== Rattus norvegicus Dph2 (2-(3-amino-3-carboxypropyl)histidine synthase subunit 2) ==

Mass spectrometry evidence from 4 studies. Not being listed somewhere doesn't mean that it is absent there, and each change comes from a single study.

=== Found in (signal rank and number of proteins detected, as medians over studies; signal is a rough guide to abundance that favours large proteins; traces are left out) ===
- bone marrow mesenchymal stromal cells | #3100 of 7300 (1 study)
- INS-1E cells | #4700 of 10000 (1 study)
- NR8383 cells | #4000 of 6000 (1 study)

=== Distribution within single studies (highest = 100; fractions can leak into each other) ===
- fractions of INS-1E cells: cytoplasm 100, whole 30, nucleus 5

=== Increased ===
- 7-day myotubes vs undifferentiated myoblasts, in membrane-enriched fraction of rat L6 myoblast cell line differentiated into myotubes: 1.4-fold (n=3)

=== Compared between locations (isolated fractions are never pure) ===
- cytoplasm vs total lysate, in Rattus norvegicus INS-1E cells: 2.6-fold higher (n=3)
- nucleus vs total lysate, in Rattus norvegicus INS-1E cells: 3.9-fold lower (n=3)